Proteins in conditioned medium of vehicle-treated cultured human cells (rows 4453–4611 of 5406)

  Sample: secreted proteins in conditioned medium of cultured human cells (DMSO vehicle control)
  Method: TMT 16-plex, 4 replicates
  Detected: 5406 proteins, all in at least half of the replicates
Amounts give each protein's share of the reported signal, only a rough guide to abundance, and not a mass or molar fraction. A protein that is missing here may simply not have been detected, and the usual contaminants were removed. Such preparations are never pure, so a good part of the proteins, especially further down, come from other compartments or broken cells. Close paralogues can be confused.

{"rank": 4453, "gene": "RNF185", "amount (ppm)": 4.5, "known location": "mitochondrion and endoplasmic reticulum"}
{"rank": 4454, "gene": "PDZD8", "amount (ppm)": 4.4, "known location": "endoplasmic reticulum"}
{"rank": 4455, "gene": "COA6", "amount (ppm)": 4.4, "known location": "mitochondrion"}
{"rank": 4456, "gene": "KIN", "amount (ppm)": 4.4, "known location": "nucleus and cytoplasm"}
{"rank": 4457, "gene": "CPSF4", "amount (ppm)": 4.4, "known location": "nucleus"}
{"rank": 4458, "gene": "TOR1A", "amount (ppm)": 4.4, "known location": "endoplasmic reticulum and nucleus"}
{"rank": 4459, "gene": "ANXA13", "amount (ppm)": 4.4, "known location": "apical cell membrane and cell membrane"}
{"rank": 4460, "gene": "CCNL2", "amount (ppm)": 4.4, "known location": "nucleus and nucleoplasm"}
{"rank": 4461, "gene": "INTS4", "amount (ppm)": 4.4, "known location": "nucleus and cytoplasm"}
{"rank": 4462, "gene": "PUS7", "amount (ppm)": 4.4, "known location": "nucleus"}
{"rank": 4463, "gene": "SAP30BP", "amount (ppm)": 4.4, "known location": "nucleus"}
{"rank": 4464, "gene": "NFATC2", "amount (ppm)": 4.4, "known location": "cytoplasm and nucleus"}
{"rank": 4465, "gene": "ADGRL3", "amount (ppm)": 4.4, "known location": "cell membrane and postsynaptic cell membrane"}
{"rank": 4466, "gene": "MARCHF5", "amount (ppm)": 4.4, "known location": "mitochondrion and endoplasmic reticulum"}
{"rank": 4467, "gene": "NDFIP1", "amount (ppm)": 4.4, "known location": "endosome membrane and Golgi"}
{"rank": 4468, "gene": "C3orf38", "amount (ppm)": 4.4, "known location": ""}
{"rank": 4469, "gene": "WDR33", "amount (ppm)": 4.3, "known location": "nucleus"}
{"rank": 4470, "gene": "KCT2", "amount (ppm)": 4.3, "known location": "membrane"}
{"rank": 4471, "gene": "MEN1", "amount (ppm)": 4.3, "known location": "nucleus"}
{"rank": 4472, "gene": "TDP2", "amount (ppm)": 4.3, "known location": "nucleus and pml body"}
{"rank": 4473, "gene": "LY75", "amount (ppm)": 4.3, "known location": "membrane"}
{"rank": 4474, "gene": "CHD1", "amount (ppm)": 4.3, "known location": "nucleus and cytoplasm"}
{"rank": 4475, "gene": "CD276", "amount (ppm)": 4.3, "known location": "membrane"}
{"rank": 4476, "gene": "PCIF1", "amount (ppm)": 4.3, "known location": "nucleus"}
{"rank": 4477, "gene": "USF2", "amount (ppm)": 4.3, "known location": "nucleus"}
{"rank": 4478, "gene": "RPE", "amount (ppm)": 4.3, "known location": ""}
{"rank": 4479, "gene": "KYAT1", "amount (ppm)": 4.3, "known location": "cytoplasm and cytosol"}
{"rank": 4480, "gene": "DXO", "amount (ppm)": 4.3, "known location": "nucleus"}
{"rank": 4481, "gene": "ICMT", "amount (ppm)": 4.3, "known location": "endoplasmic reticulum"}
{"rank": 4482, "gene": "VPS13A", "amount (ppm)": 4.3, "known location": "mitochondrion and endoplasmic reticulum"}
{"rank": 4483, "gene": "NAAA", "amount (ppm)": 4.3, "known location": "lysosome and membrane"}
{"rank": 4484, "gene": "RABGEF1", "amount (ppm)": 4.3, "known location": "cytoplasm and early endosome"}
{"rank": 4485, "gene": "PTGS2", "amount (ppm)": 4.3, "known location": "microsome membrane and endoplasmic reticulum"}
{"rank": 4486, "gene": "TOR2A", "amount (ppm)": 4.3, "known location": "endoplasmic reticulum"}
{"rank": 4487, "gene": "RCC1L", "amount (ppm)": 4.2, "known location": "mitochondrion"}
{"rank": 4488, "gene": "HEATR1", "amount (ppm)": 4.2, "known location": "nucleus and nucleolus"}
{"rank": 4489, "gene": "HABP4", "amount (ppm)": 4.2, "known location": "nucleus and cytoplasm"}
{"rank": 4490, "gene": "MTMR3", "amount (ppm)": 4.2, "known location": "cytoplasm and cytosol"}
{"rank": 4491, "gene": "PPFIBP1", "amount (ppm)": 4.2, "known location": "cytoplasm and cell cortex"}
{"rank": 4492, "gene": "TTYH3", "amount (ppm)": 4.2, "known location": "cell membrane"}
{"rank": 4493, "gene": "TMX2", "amount (ppm)": 4.2, "known location": "endoplasmic reticulum and mitochondrion"}
{"rank": 4494, "gene": "PDLIM2", "amount (ppm)": 4.2, "known location": "cytoplasm and nucleus"}
{"rank": 4495, "gene": "ALG11", "amount (ppm)": 4.2, "known location": "endoplasmic reticulum"}
{"rank": 4496, "gene": "ZMYM3", "amount (ppm)": 4.2, "known location": "nucleus"}
{"rank": 4497, "gene": "USP25", "amount (ppm)": 4.2, "known location": "cytoplasm and nucleus"}
{"rank": 4498, "gene": "TRIM11", "amount (ppm)": 4.2, "known location": "cytoplasm and nucleus"}
{"rank": 4499, "gene": "NAA50", "amount (ppm)": 4.2, "known location": "cytoplasm and nucleus"}
{"rank": 4500, "gene": "FAM210A", "amount (ppm)": 4.2, "known location": "membrane and mitochondrion"}
{"rank": 4501, "gene": "FYCO1", "amount (ppm)": 4.2, "known location": "cytoplasmic vesicle and autophagosome"}
{"rank": 4502, "gene": "APOL3", "amount (ppm)": 4.2, "known location": "cytoplasm"}
{"rank": 4503, "gene": "BMI1", "amount (ppm)": 4.2, "known location": "nucleus and cytoplasm"}
{"rank": 4504, "gene": "MRPL4", "amount (ppm)": 4.2, "known location": "mitochondrion"}
{"rank": 4505, "gene": "QTRT2", "amount (ppm)": 4.2, "known location": "cytoplasm and mitochondrion"}
{"rank": 4506, "gene": "SBF1", "amount (ppm)": 4.2, "known location": "cytoplasm and perinuclear region"}
{"rank": 4507, "gene": "GOSR2", "amount (ppm)": 4.1, "known location": "Golgi and endoplasmic reticulum"}
{"rank": 4508, "gene": "ATR", "amount (ppm)": 4.1, "known location": "nucleus and chromosome"}
{"rank": 4509, "gene": "TMEM230", "amount (ppm)": 4.1, "known location": "membrane and Golgi"}
{"rank": 4510, "gene": "IL13RA1", "amount (ppm)": 4.1, "known location": "membrane"}
{"rank": 4511, "gene": "MST1R", "amount (ppm)": 4.1, "known location": "membrane"}
{"rank": 4512, "gene": "MRPL55", "amount (ppm)": 4.1, "known location": "mitochondrion"}
{"rank": 4513, "gene": "TBC1D13", "amount (ppm)": 4.1, "known location": "membrane and cytoplasm"}
{"rank": 4514, "gene": "CXXC1", "amount (ppm)": 4.1, "known location": "nucleus"}
{"rank": 4515, "gene": "SLC1A4", "amount (ppm)": 4.1, "known location": "membrane and melanosome"}
{"rank": 4516, "gene": "VPS4A", "amount (ppm)": 4.1, "known location": "late endosome membrane and midbody"}
{"rank": 4517, "gene": "GPATCH4", "amount (ppm)": 4.1, "known location": ""}
{"rank": 4518, "gene": "PDXP", "amount (ppm)": 4.1, "known location": "cytoplasm and cytosol"}
{"rank": 4519, "gene": "YIPF4", "amount (ppm)": 4.1, "known location": "Golgi"}
{"rank": 4520, "gene": "MYO9A", "amount (ppm)": 4.1, "known location": "membrane and cytoplasm"}
{"rank": 4521, "gene": "NDUFA13", "amount (ppm)": 4.1, "known location": "mitochondrion and nucleus"}
{"rank": 4522, "gene": "RPS19BP1", "amount (ppm)": 4.1, "known location": "nucleus and nucleolus"}
{"rank": 4523, "gene": "NKAPL", "amount (ppm)": 4.1, "known location": "nucleus"}
{"rank": 4524, "gene": "RALGAPA1", "amount (ppm)": 4.1, "known location": "cytoplasm and nucleus"}
{"rank": 4525, "gene": "JPT2", "amount (ppm)": 4.1, "known location": "cytoplasm and nucleus"}
{"rank": 4526, "gene": "MAP3K20", "amount (ppm)": 4, "known location": "cytoplasm and nucleus"}
{"rank": 4527, "gene": "DIPK1A", "amount (ppm)": 4, "known location": "endoplasmic reticulum"}
{"rank": 4528, "gene": "TRAPPC9", "amount (ppm)": 4, "known location": "Golgi and endoplasmic reticulum"}
{"rank": 4529, "gene": "SPPL2B", "amount (ppm)": 4, "known location": "cell membrane and Golgi"}
{"rank": 4530, "gene": "EHMT2", "amount (ppm)": 4, "known location": "nucleus and chromosome"}
{"rank": 4531, "gene": "UBA7", "amount (ppm)": 4, "known location": "cytoplasm and nucleus"}
{"rank": 4532, "gene": "RAB22A", "amount (ppm)": 4, "known location": "endosome membrane and cell membrane"}
{"rank": 4533, "gene": "RELL1", "amount (ppm)": 4, "known location": "cell membrane"}
{"rank": 4534, "gene": "RER1", "amount (ppm)": 4, "known location": "Golgi"}
{"rank": 4535, "gene": "CCDC22", "amount (ppm)": 4, "known location": "endosome and cytoplasm"}
{"rank": 4536, "gene": "GTF2F2", "amount (ppm)": 4, "known location": "nucleus"}
{"rank": 4537, "gene": "APOOL", "amount (ppm)": 4, "known location": "mitochondrion"}
{"rank": 4538, "gene": "VPS26C", "amount (ppm)": 4, "known location": "endosome"}
{"rank": 4539, "gene": "FAM8A1", "amount (ppm)": 4, "known location": "membrane"}
{"rank": 4540, "gene": "HEATR5A", "amount (ppm)": 4, "known location": ""}
{"rank": 4541, "gene": "MAF1", "amount (ppm)": 4, "known location": "nucleus and cytoplasm"}
{"rank": 4542, "gene": "TBL3", "amount (ppm)": 4, "known location": "nucleus and nucleolus"}
{"rank": 4543, "gene": "MYO9B", "amount (ppm)": 4, "known location": "cytoplasm and cell cortex"}
{"rank": 4544, "gene": "RMC1", "amount (ppm)": 4, "known location": "lysosome and late endosome membrane"}
{"rank": 4545, "gene": "PUM3", "amount (ppm)": 4, "known location": "nucleus and nucleolus"}
{"rank": 4546, "gene": "WDSUB1", "amount (ppm)": 4, "known location": ""}
{"rank": 4547, "gene": "EEFSEC", "amount (ppm)": 4, "known location": "cytoplasm and nucleus"}
{"rank": 4548, "gene": "COMMD9", "amount (ppm)": 4, "known location": "nucleus and cytoplasmic vesicle"}
{"rank": 4549, "gene": "MIEF1", "amount (ppm)": 4, "known location": "mitochondrion"}
{"rank": 4550, "gene": "KIAA1217", "amount (ppm)": 4, "known location": "cytoplasm and cytoskeleton"}
{"rank": 4551, "gene": "DDX55", "amount (ppm)": 4, "known location": "nucleus and nucleoplasm"}
{"rank": 4552, "gene": "FAM162A", "amount (ppm)": 4, "known location": "mitochondrion"}
{"rank": 4553, "gene": "SLC6A9", "amount (ppm)": 4, "known location": "cell membrane"}
{"rank": 4554, "gene": "DOHH", "amount (ppm)": 3.9, "known location": ""}
{"rank": 4555, "gene": "HRH1", "amount (ppm)": 3.9, "known location": "cell membrane"}
{"rank": 4556, "gene": "TRAM2", "amount (ppm)": 3.9, "known location": "membrane"}
{"rank": 4557, "gene": "GUF1", "amount (ppm)": 3.9, "known location": "mitochondrion"}
{"rank": 4558, "gene": "MFN1", "amount (ppm)": 3.9, "known location": "mitochondrion and cytoplasm"}
{"rank": 4559, "gene": "ZNF346", "amount (ppm)": 3.9, "known location": "nucleus and nucleolus"}
{"rank": 4560, "gene": "BAIAP2L1", "amount (ppm)": 3.9, "known location": "cytoplasm and cytoskeleton"}
{"rank": 4561, "gene": "PRPF38A", "amount (ppm)": 3.9, "known location": "nucleus"}
{"rank": 4562, "gene": "WASHC5", "amount (ppm)": 3.9, "known location": "cytoplasm and cytosol"}
{"rank": 4563, "gene": "SNX9", "amount (ppm)": 3.9, "known location": "cytoplasmic vesicle membrane and cell membrane"}
{"rank": 4564, "gene": "POLR1D", "amount (ppm)": 3.9, "known location": "nucleus and nucleolus"}
{"rank": 4565, "gene": "SLC35F2", "amount (ppm)": 3.9, "known location": "membrane"}
{"rank": 4566, "gene": "CDC20", "amount (ppm)": 3.9, "known location": "cytoplasm and cytoskeleton"}
{"rank": 4567, "gene": "SLC25A46", "amount (ppm)": 3.9, "known location": "mitochondrion"}
{"rank": 4568, "gene": "MGRN1", "amount (ppm)": 3.9, "known location": "early endosome and cytoplasm"}
{"rank": 4569, "gene": "RNASEH2B", "amount (ppm)": 3.9, "known location": "nucleus"}
{"rank": 4570, "gene": "KIF4A", "amount (ppm)": 3.9, "known location": "nucleus and cytoplasm"}
{"rank": 4571, "gene": "WASF1", "amount (ppm)": 3.9, "known location": "cytoplasm and cytoskeleton"}
{"rank": 4572, "gene": "RANGRF", "amount (ppm)": 3.9, "known location": "nucleus and cytoplasm"}
{"rank": 4573, "gene": "LLGL2", "amount (ppm)": 3.9, "known location": "cytoplasm"}
{"rank": 4574, "gene": "CHKA", "amount (ppm)": 3.9, "known location": "cytoplasm and cytosol"}
{"rank": 4575, "gene": "RBM15B", "amount (ppm)": 3.9, "known location": "nucleus and nucleoplasm"}
{"rank": 4576, "gene": "EXOSC3", "amount (ppm)": 3.9, "known location": "cytoplasm and nucleus"}
{"rank": 4577, "gene": "PLEKHO2", "amount (ppm)": 3.9, "known location": ""}
{"rank": 4578, "gene": "DYM", "amount (ppm)": 3.8, "known location": "cytoplasm and Golgi"}
{"rank": 4579, "gene": "TRAPPC5", "amount (ppm)": 3.8, "known location": "Golgi and endoplasmic reticulum"}
{"rank": 4580, "gene": "TNFRSF10B", "amount (ppm)": 3.8, "known location": "membrane"}
{"rank": 4581, "gene": "DMAC2L", "amount (ppm)": 3.8, "known location": "mitochondrion"}
{"rank": 4582, "gene": "BUB1", "amount (ppm)": 3.8, "known location": "nucleus and chromosome"}
{"rank": 4583, "gene": "SLAMF7", "amount (ppm)": 3.8, "known location": "membrane"}
{"rank": 4584, "gene": "UTP14A", "amount (ppm)": 3.8, "known location": "nucleus and nucleolus"}
{"rank": 4585, "gene": "VWA8", "amount (ppm)": 3.8, "known location": "mitochondrion and peroxisome"}
{"rank": 4586, "gene": "TELO2", "amount (ppm)": 3.8, "known location": "cytoplasm and membrane"}
{"rank": 4587, "gene": "XPR1", "amount (ppm)": 3.8, "known location": "cell membrane"}
{"rank": 4588, "gene": "NDUFB4", "amount (ppm)": 3.8, "known location": "mitochondrion"}
{"rank": 4589, "gene": "MED16", "amount (ppm)": 3.8, "known location": "nucleus"}
{"rank": 4590, "gene": "GRPEL2", "amount (ppm)": 3.8, "known location": "mitochondrion"}
{"rank": 4591, "gene": "UBE2Q1", "amount (ppm)": 3.8, "known location": "nucleus and cell projection"}
{"rank": 4592, "gene": "LMTK2", "amount (ppm)": 3.8, "known location": "membrane"}
{"rank": 4593, "gene": "AVL9", "amount (ppm)": 3.7, "known location": "recycling endosome and membrane"}
{"rank": 4594, "gene": "TOM1L2", "amount (ppm)": 3.7, "known location": ""}
{"rank": 4595, "gene": "AP3M2", "amount (ppm)": 3.7, "known location": "Golgi and cytoplasmic vesicle membrane"}
{"rank": 4596, "gene": "PRPF40B", "amount (ppm)": 3.7, "known location": "nucleus"}
{"rank": 4597, "gene": "AZGP1", "amount (ppm)": 3.7, "known location": "secreted"}
{"rank": 4598, "gene": "CRELD2", "amount (ppm)": 3.7, "known location": "endoplasmic reticulum"}
{"rank": 4599, "gene": "SNX8", "amount (ppm)": 3.7, "known location": "early endosome membrane"}
{"rank": 4600, "gene": "SELENOO", "amount (ppm)": 3.7, "known location": "mitochondrion"}
{"rank": 4601, "gene": "MRPS16", "amount (ppm)": 3.7, "known location": "mitochondrion"}
{"rank": 4602, "gene": "PHF14", "amount (ppm)": 3.7, "known location": "nucleus and chromosome"}
{"rank": 4603, "gene": "IKBKB", "amount (ppm)": 3.7, "known location": "cytoplasm and nucleus"}
{"rank": 4604, "gene": "RASA3", "amount (ppm)": 3.7, "known location": "cell membrane"}
{"rank": 4605, "gene": "REEP3", "amount (ppm)": 3.7, "known location": "endoplasmic reticulum"}
{"rank": 4606, "gene": "ALG10", "amount (ppm)": 3.7, "known location": "endoplasmic reticulum"}
{"rank": 4607, "gene": "NEGR1", "amount (ppm)": 3.7, "known location": "cell membrane"}
{"rank": 4608, "gene": "CHM", "amount (ppm)": 3.7, "known location": "cytoplasm and cytosol"}
{"rank": 4609, "gene": "SDHAF2", "amount (ppm)": 3.6, "known location": "mitochondrion"}
{"rank": 4610, "gene": "RFX5", "amount (ppm)": 3.6, "known location": "nucleus"}
{"rank": 4611, "gene": "PNPO", "amount (ppm)": 3.6, "known location": ""}